Title: Chlorocebus sabaeus Vesicle transport through interaction with t-SNAREs 1A (VTI1A)

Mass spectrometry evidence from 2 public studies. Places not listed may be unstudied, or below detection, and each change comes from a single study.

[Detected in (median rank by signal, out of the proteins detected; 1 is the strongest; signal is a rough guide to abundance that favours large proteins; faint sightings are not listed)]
Vero E6 cells (Chlorocebus sabaeus with Severe acute respiratory syndrome coronavirus 2): rank 3200 of 6100 (1 study)
Vero E6 cells: rank 3400 of 6100 (1 study)
COS-7 cells: rank 4000 of 7900 (1 study)